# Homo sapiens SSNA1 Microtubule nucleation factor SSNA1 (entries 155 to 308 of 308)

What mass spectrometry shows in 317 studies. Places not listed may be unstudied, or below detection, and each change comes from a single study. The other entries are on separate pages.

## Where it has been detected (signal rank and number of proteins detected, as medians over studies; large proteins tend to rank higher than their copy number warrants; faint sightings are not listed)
- tumor — #4100 of 6200 (1 study)
- aortic endothelial cells — #4800 of 8600 (1 study)
- HUVEC-CS cells — #4000 of 5900 (1 study)
- SUM159PT cells — #4400 of 7200 (1 study)
- PC-3 cells — #4600 of 7600 (3 studies, 3100 to 5500)
- OCI-AML5 cells — #4100 of 5900 (1 study)
- A2780 cells — #4600 of 7600 (2 studies, 4100 to 5200)
- iPSC-derived cardiomyocytes — #5600 of 11000 (1 study)
- NCI-H660 cells — #5200 of 9500 (1 study)
- WM239A cells — #4500 of 7200 (1 study)
- Merkel cell carcinoma xenograft tumor (Homo sapiens with Mus musculus) — #5500 of 11000 (1 study)
- kidney endothelial cells — #5000 of 8500 (1 study)
- LS1034 cells — #4800 of 7900 (1 study)
- OCI-Ly1 cells — #4800 of 7900 (1 study)
- KG-1a cells — #4200 of 6000 (1 study)
- lung endothelial cells — #5000 of 8500 (1 study)
- cultured breast cell line — #4600 of 6900 (1 study)
- CD34+ hematopoietic stem/progenitor cells — #4700 of 7000 (1 study)
- cerebral organoids — #4800 of 7300 (2 studies, 4600 to 5000)
- A549-hACE2 cells — #4700 of 6700 (1 study)
- EA.hy926 cells — #5000 of 7900 (2 studies, 3900 to 6200)
- kidney tubular epithelial cells — #5500 of 9200 (1 study)
- head and neck squamous cell carcinoma tumor — #5500 of 9200 (1 study)
- A549-hACE2 cells (Homo sapiens with Severe acute respiratory syndrome coronavirus 2) — #4700 of 6700 (1 study)
- valve interstitial cells — #5000 of 7600 (1 study)
- HUVEC — #5500 of 8900 (2 studies, 4900 to 6000)
- MEL202 R625G-DEG cells — #5200 of 7900 (1 study)
- liver endothelial cells — #5400 of 8400 (1 study)
- EBC-1 cells — #4900 of 7100 (1 study)
- renal proximal tubular epithelial cells — #5100 of 7500 (1 study)
- MDA-MB-231 cells — #5800 of 9300 (5 studies, 2600 to 6500)
- SK-MEL-28 cells — #6200 of 11000 (1 study)
- mesenchymal stem cells — #5200 of 7500 (1 study)
- blood outgrowth endothelial cells — #5500 of 8300 (1 study)
- iPSC-derived macrophages — #5800 of 9100 (1 study)
- glioblastoma cells — #5700 of 8700 (2 studies, 4600 to 6700)
- cardiac endothelial cells — #5600 of 8400 (1 study)
- cultured cancer cells — #5800 of 8300 (1 study)
- 1321N1 cells — #6900 of 11000 (1 study)
- colorectal tumor — #6700 of 10000 (1 study)
- LS180 cells — #7200 of 11000 (1 study)
- MDA-MB-468 cells — #7200 of 11000 (1 study)

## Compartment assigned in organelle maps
- cytosol — U2OS cells, Flp-In 293 cells, HEK293 cells, CFBE41o- cells

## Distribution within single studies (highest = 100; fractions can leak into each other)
- haematopoietic and lymphoid cancer cell lines 100, urinary tract cancer cells 39, prostate cancer cell lines 35, large intestine cancer cell lines 31, down to biliary tract cancer cell lines 10
- MCF7 cells 100, LCC2 cells 73, HCC1569 cells 58, HCC1187 cells 57, down to SK-BR-3 cells 32
- CAL-51 cells 100, T47D cells 96, HCC1143 cells 55, BT-20 cells 54, down to HCC38 cells 30
- MDA-MB-453 cells 100, HCC1599 cells 58, BT-549 cells 49, HCC2157 cells 46, down to SUM185PE cells 28
- induced pluripotent stem cells 100, embryoid bodies 64, foreskin fibroblasts 54
- induced pluripotent stem cells 100, RKO cells 88, HT-29 cells 26
- T47D cells 100, HCC1937 cells 79, BT-20 cells 11, MCF7 cells 8, down to MDA-MB-415 cells 5
- ALL-SIL cells 100, CCRF-HSB-2 cells 98, DND-41 cells 82, MHH-CALL-3 cells 79, down to BE-13 cells 29
- CCRF-HSB-2 cells 100, A3 cells 93, PF-382 cells 79, RPMI-8402 cells 77, down to LC4-1 cells 16
- vertebra 100, skull 83, pelvis 48
- HEK293T cells 100, HCT116 cells 55, RPE1 cells 51, U2OS cells 20
- Panc 10.05 cells 100, HPAC cells 87, AsPC-1 cells 55, PANC-1 cells 13, down to SW1990 cells 13

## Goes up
- PR8 virus with NS1 F103/M106 infection vs mock — human A549 cells — 1.5-fold (n=6)
- EBV infection (2 days) vs uninfected — primary B cells isolated from human peripheral blood and cultured — 1.8-fold (n=3)
- EBV infection (4 days) vs uninfected — primary B cells isolated from human peripheral blood and cultured — 2.1-fold (n=3)
- EBV infection (7 days) vs uninfected — primary B cells isolated from human peripheral blood and cultured — 2-fold (n=3)
- EBV infection (14 days) vs uninfected — primary B cells isolated from human peripheral blood and cultured — 1.6-fold (n=3)
- FBL knockdown vs scrambled control, 96 h — cultured human cells — 1.6-fold (n=3)
- CerS6-Flag transfection vs empty vector — human HEK293T cells — 3.5-fold (n=4)
- NCGC-6782 (1 µM, 24 h) vs DMSO — human HT-1080 cells — 1.8-fold (n=4)
- hydrogen peroxide (2 h, lysed 24 h later) vs untreated — proliferative early-passage human IMR90 lung fibroblasts — 2.6-fold (n=3)
- day 1 vs day 0 of neuronal differentiation — H9 human embryonic stem cells differentiating into induced neurons by NGN2 induction — 1.7-fold (n=2)
- day 2 vs day 0 of neuronal differentiation — H9 human embryonic stem cells differentiating into induced neurons by NGN2 induction — 1.4-fold (n=2)
- iPSC 201B7 vs parental dermal fibroblasts — human induced pluripotent stem cells 201B7 vs human dermal fibroblasts HDF1388 in culture — 4.7-fold (n=3)
- chronic BRAF-inhibitor resistant vs parental, both DMSO-treated — human K029A melanoma cells — 1.5-fold (n=3)
- long-term estrogen-deprived (LTED) vs parental, both serum-starved and unstimulated — human MCF7 breast cancer cells — 1.6-fold (n=3)
- JNJ-64619178 plus indisulam (96 h) vs DMSO — human PSN1 pancreatic cancer cells — 1.6-fold (n=8)
- differentiated vs undifferentiated, wild type — human SH-SY5Y neuroblastoma cells — quantified only in Diff WT (n=3)

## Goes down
- 6 Gy irradiation (48 h) vs untreated, in PBRM1 knockout cells — human 1BR3-hTERT immortalized fibroblasts — 1.6-fold (n=2)
- cisplatin vs dimethylformamide vehicle — human A549 lung carcinoma cells — 1.9-fold (n=5)
- 14 days of differentiation (PBS) vs undifferentiated — human neural stem cells differentiated in culture for 14 days vs human neural stem cells in culture — 2.1-fold (n=3)
- embryoid bodies vs iPSCs — embryoid bodies differentiated from human hi12 iPSCs vs human hi12 induced pluripotent stem cells — 1.6-fold (n=3)
- embryoid body differentiation vs undifferentiated stem cells — embryoid bodies differentiated from human H9 embryonic stem cells vs human H9 embryonic stem cells — 1.7-fold (n=3)
- embryoid body differentiation vs undifferentiated stem cells — embryoid bodies differentiated from human HS980 embryonic stem cells vs human HS980 embryonic stem cells — 1.5-fold (n=3)
- HSV-1 infection 36 h vs 0 h — human gingival fibroblasts cultured in vitro — 2.1-fold (n=3)
- HSV-1 infection 48 h vs 0 h — human gingival fibroblasts cultured in vitro — 2.2-fold (n=3)
- HSV-1 infection 72 h vs 0 h — human gingival fibroblasts cultured in vitro — 1.6-fold (n=3)
- indisulam (24 h) vs DMSO — human HCT116 cells — 1.5-fold (n=6)
- BI03058451 (1 µM, 24 h) vs DMSO — human HEK293 cells — 1.5-fold (n=3)
- ATP5F1B knockout vs wild type — human HEK293 cells — 1.9-fold (n=3)
- SDHA knockout vs control — human HEK293 cells — 2-fold (n=3)
- hypoxia (1% O2, 1 week) vs normoxia (21% O2) — human HEK293 wild-type cells — 1.9-fold (n=3)
- doxycycline-induced SPG7 E409Q vs uninduced (DMSO) — human HEK cells with inducible His-tagged SPG7 — 2.1-fold (n=5)
- MG132 vs DMSO in cysteine-free medium — human HEK293T cells — 1.8-fold (n=4)
- MVA infection with cytosine arabinoside (18 h) vs mock-infected — human HFFF-TERT telomerase-immortalised foreskin fibroblasts — 1.5-fold (n=2)
- venetoclax-azacitidine resistant subline vs parental — human HL-60 acute myeloid leukemia cells — 1.6-fold (n=4)
- Torin2 (24 h) vs DMSO — human HMC3 microglial cells — 1.5-fold (n=3)
- PHD2 and GSTP1 double knockout vs control — human HT29 colorectal cancer cells — 2.4-fold (n=3)
- replicative senescent vs proliferative, both ATP-supplemented — NP-40-soluble fraction of human IMR90 lung fibroblasts — 1.7-fold (n=4)
- serum starvation (0.01% FBS, 1 day) vs complete medium — proliferative early-passage human IMR90 lung fibroblasts — 2-fold (n=3)
- Ngn2-induced neurons (18 days) vs hiPSCs — human hiPSC-derived Ngn2-induced neurons vs human hiPSCs — 12-fold (n=2)
- day 14 of neuronal induction vs undifferentiated iPSCs — human iPSC-derived cells carrying doxycycline-inducible NGN2, cultured feeder-free — 2.1-fold (n=3)
- JC polyomavirus infection (day 21) vs mock infection — small extracellular vesicles from the supernatant of human iPSC-derived astrocytes — 1.8-fold (n=4)
- day 5 vs day 3 of doxycycline-induced NGN3 differentiation — human NGN3-inducible iPSC-derived neurons (NGN3m line) differentiated in culture — 2.8-fold (n=3)
- day 7 of differentiation vs day 0 iPSCs — human Ff-I01 iPSCs differentiated into hepatocyte-like cells in 2D culture — 2.7-fold (n=3)
- day 9 of differentiation vs day 0 iPSCs — human Ff-I01 iPSCs differentiated into hepatocyte-like cells in 2D culture — 3-fold (n=3)
- day 11 of differentiation vs day 0 iPSCs — human Ff-I01 iPSCs differentiated into hepatocyte-like cells in 2D culture — 3.6-fold (n=3)
- day 13 of differentiation vs day 0 iPSCs — human Ff-I01 iPSCs differentiated into hepatocyte-like cells in 2D culture — 4.8-fold (n=3); this study has 2 more such comparisons
- LIN28A overexpression vs empty vector — human K562 cells stably transduced with a lentiviral vector — 1.8-fold (n=3)
- differentiation day 1 (24 h) vs proliferating myoblasts (day -1) — immortalized human KM155C25 skeletal muscle satellite cells — 1.6-fold (n=3)
- differentiation day 4 (96 h) vs proliferating myoblasts (day -1) — immortalized human KM155C25 skeletal muscle satellite cells — 1.4-fold (n=3)
- compound T (48 h) vs DMSO — human LNCaP cells — 2.4-fold (n=3)
- day 15 of differentiation vs day 0, wild type — human LUHMES cells differentiated towards neurons in culture — quantified only in WT day 0 (n=3)
- CD44 siRNA knockdown vs control — human MDA-MB-231 breast cancer cells — 1.3-fold (n=3)
- palbociclib (7 days) vs DMSO, in serum-containing medium — human MDA-MB-231 breast cancer cells — 2.1-fold (n=2)
- palbociclib (7 days) vs DMSO, serum-free medium for the last 24 h — human MDA-MB-231 breast cancer cells — 1.8-fold (n=3)
- 100 nM crenolanib vs DMSO control — human MOLM-14 acute myeloid leukemia cells — 1.4-fold (n=3)
- crenolanib plus HPI-1 combination vs DMSO control — human MOLM-14 acute myeloid leukemia cells — 1.4-fold (n=3)
- compound T (48 h) vs DMSO — human NCI-H660 cells — 3.5-fold (n=3)
- vvDD-IL2 vaccinia virus infection vs mock — human PANC-1 pancreatic carcinoma cells — 1.4-fold (n=4)
- compound T (48 h) vs DMSO — human PC3 cells — 4.9-fold (n=3)
- β-boswellic acid (50 µM, 48 h) vs untreated — human PC-3 prostate cancer cells — 1.9-fold (n=3)
- day 3 vs day 0 of neuronal induction, 2D culture — human ReNcell neural stem cells differentiated into neurons — 2-fold (n=2)
- day 8 vs day 0 of neuronal induction, 2D culture — human ReNcell neural stem cells differentiated into neurons — 2.4-fold (n=2)
- day 18 vs day 0 of neuronal induction, 2D culture — human ReNcell neural stem cells differentiated into neurons — 2.4-fold (n=2)
- day 3 vs day 0 of neuronal induction, 3D culture — human ReNcell neural stem cells differentiated into neurons — 1.8-fold (n=2); this study has 2 more such comparisons
- palbociclib 6 days vs 2 days — human RPE1 cells arrested in G1 with palbociclib — 1.7-fold (n=3)
- 10-fold excess cysteine vs complete medium (24 h) — human SKBR3 cells — 1.6-fold (n=3)
- 8 days vs 0 min of differentiation — human pluripotent stem cells differentiating into cerebral organoids — 1.5-fold (n=4)
- SW620 vs SW480 cells — human SW620 colorectal adenocarcinoma cells vs human SW480 colorectal adenocarcinoma cells — 2.5-fold (n=3)
- 20 nm ammonium gold nanoparticles (15 µg/mL, 24 h) vs untreated — undifferentiated human THP-1 monocytic cells — 2.2-fold (n=3)
- PMA-differentiated M0 macrophages vs undifferentiated THP-1 monocytes — PMA-differentiated human THP-1 macrophages vs human THP-1 cells — 1.6-fold (n=3)
- 2% DMSO vs N2B27 medium without DMSO — human naive pluripotent stem cells differentiated in 2D culture toward trophectoderm — 1.6-fold
- DON vs untreated — human U1 promonocytic cells latently infected with HIV-1 — 1.8-fold (n=3)
- DON plus prostratin vs untreated — human U1 promonocytic cells latently infected with HIV-1 — 1.9-fold (n=3)
- temozolomide for 3 days vs untreated — human U251 glioblastoma cells under continuous temozolomide treatment — 2.6-fold (n=5)
- temozolomide for 6 days vs untreated — human U251 glioblastoma cells under continuous temozolomide treatment — 2.8-fold (n=5)
- temozolomide for 10 days vs untreated — human U251 glioblastoma cells under continuous temozolomide treatment — 1.8-fold (n=5)
- temozolomide for 13 days vs untreated — human U251 glioblastoma cells under continuous temozolomide treatment — 1.7-fold (n=5)
- Nutlin-3a (24 h) vs DMSO, in parental cells — human U2OS osteosarcoma cells — 1.5-fold (n=10)
- prostratin vs untreated — human U937 promonocytic cells — 1.4-fold (n=3)
- DON vs untreated — human U937 promonocytic cells — 1.7-fold (n=3)
- DON plus prostratin vs untreated — human U937 promonocytic cells — 2-fold (n=3)
- TA shRNA knockdown vs no knockdown, both with doxycycline for 9 days — human WaGa Merkel cell carcinoma cells — quantified only in control (n=3)

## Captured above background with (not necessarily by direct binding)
- wild-type Sec61b pull-down vs control pull-down — Sec61b pull-downs from human HEK293 cells — quantified only in Sec61b WT (n=2)
- wild-type Sec61b pull-down with ER stress-inducing drug vs control pull-down — Sec61b pull-downs from human HEK293 cells — quantified only in Sec61b WT + drug (n=2)
- MIA40-Strep pull-down vs mock control pull-down — Strep pull-downs from human HEK Flp-In T-REx cells expressing MIA40-Strep vs Strep pull-downs from human HEK Flp-In T-REx cells expressing no bait (mock) — quantified only in MIA40-Strep (n=8)
- LCA5 pull-down vs RAF1 control pull-down, in Cas9 control cells — Strep/FLAG-tag pull-downs from human HEK293T cells — quantified only in control LCA5 (n=4)
- LCA5 pull-down vs RAF1 control pull-down, in TTC30B knockout cells — Strep/FLAG-tag pull-downs from human HEK293T cells — quantified only in B-KO LCA5 (n=4)
- LCA5 pull-down vs RAF1 control pull-down, in TTC30A/B double knockout cells — Strep/FLAG-tag pull-downs from human HEK293T cells — quantified only in double-KO LCA5 (n=4)

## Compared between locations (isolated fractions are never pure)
- nucleus vs cytosol, resting cells — Homo sapiens CD4+ T cells — 2.9-fold lower (n=3)
- membrane/organelle fraction vs cytosol, resting cells — Homo sapiens CD4+ T cells — 2.2-fold lower (n=3)
- FOXJ1-positive vs FOXJ1-negative epithelium — laser-microdissected epithelial cells from human fallopian tube lesions and high-grade serous carcinoma — 1.9-fold higher (n=25)
- fibroblasts vs iPSCs — Homo sapiens — 1.7-fold lower (n=3)
- HepG2 cells vs PH5CH hepatocytes — Homo sapiens — 4.4-fold lower (n=3)
- HT-29 cells vs iPSCs — Homo sapiens — 3.8-fold lower (n=3)
- hSYN1::dTomato+ neurons vs SOX2::EGFP+ progenitors at day 40 — Homo sapiens — 2.1-fold lower (n=3)
- hSYN1::dTomato+ neurons vs SOX2::EGFP+ progenitors at day 60 — Homo sapiens — 1.7-fold lower (n=3)
- hSYN1::dTomato+ neurons vs SOX2::EGFP+ progenitors at day 90 — Homo sapiens — 1.5-fold lower (n=3)
- hSYN1::dTomato+ neurons vs SOX2::EGFP+ progenitors at day 120 — Homo sapiens — 1.8-fold lower (n=3)
- skull vs pelvis — Homo sapiens — 1.7-fold higher (n=15)